MROH2B, Maestro heat like repeat family member 2B in Sus scrofa [I3LBP3]

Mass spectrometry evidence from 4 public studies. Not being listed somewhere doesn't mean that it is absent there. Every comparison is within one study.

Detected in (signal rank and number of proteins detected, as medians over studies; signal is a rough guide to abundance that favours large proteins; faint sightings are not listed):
- sperm  #350 of 1500 (2 studies, 110 to 600)
- sperm  #710 of 1700 (1 study)

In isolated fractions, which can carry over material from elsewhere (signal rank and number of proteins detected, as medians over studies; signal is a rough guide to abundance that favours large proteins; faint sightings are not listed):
- seminal plasma, extracellular vesicles  #360 of 1800 (1 study)